## Golgi membrane protein 2 (CASC4), Gallus gallus

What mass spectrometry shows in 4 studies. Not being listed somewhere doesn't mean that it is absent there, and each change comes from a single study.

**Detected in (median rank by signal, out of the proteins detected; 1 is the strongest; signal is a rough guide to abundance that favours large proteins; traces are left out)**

embryonic fibroblasts	no. 1300 of 2300 (1 study)
midbrain	no. 2700 of 5800 (1 study)
chondrogenic micromass culture	no. 3400 of 5900 (1 study)

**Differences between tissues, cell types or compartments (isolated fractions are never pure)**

migrasomes (collagen) vs cell body — Gallus gallus embryo cells — 3.6x higher (n=3)
migrasomes (trypsin) vs cell body — Gallus gallus embryo cells — 2.8x higher (n=2)